**TG 12:0_16:0_18:3**

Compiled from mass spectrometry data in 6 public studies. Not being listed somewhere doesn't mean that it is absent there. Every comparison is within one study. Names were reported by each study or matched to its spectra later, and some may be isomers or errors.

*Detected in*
* whole body (Haemonchus contortus) [1 study]
* blood (Homo sapiens) [1 study]
* white adipose tissue (Homo sapiens) [1 study]
* retina (Mus musculus) [1 study]
* lung (Mus musculus) [1 study]

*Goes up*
* blood plasma of B16F10 melanoma-bearing C57BL/6 mice; low vs high oleic acid diet, both with vehicle: 11x (n=6)